acsf2, Medium-chain acyl-CoA ligase ACSF2, mitochondrial, Danio rerio [Q0P4F7]

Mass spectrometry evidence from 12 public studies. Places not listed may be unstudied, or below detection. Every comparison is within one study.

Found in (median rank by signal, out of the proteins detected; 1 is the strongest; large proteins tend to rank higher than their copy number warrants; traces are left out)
- liver	no. 120 of 3000 (2 studies, 50 to 190)
- atrium	no. 400 of 5300 (1 study)
- ventricle	no. 480 of 5000 (1 study)
- heart atrium	no. 290 of 830 (1 study)
- brain	no. 380 of 800 (1 study)
- embryo	no. 1200 of 3800 (3 studies, 1100 to 2000)
- endothelial cells	no. 940 of 2000 (1 study)
- larval trunk	no. 1600 of 5700 (1 study)
- gastrointestinal tract	no. 960 of 1700 (1 study)

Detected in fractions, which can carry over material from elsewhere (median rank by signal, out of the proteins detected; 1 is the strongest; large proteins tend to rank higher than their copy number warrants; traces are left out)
- skeletal muscle, mitochondria	no. 140 of 1100 (1 study)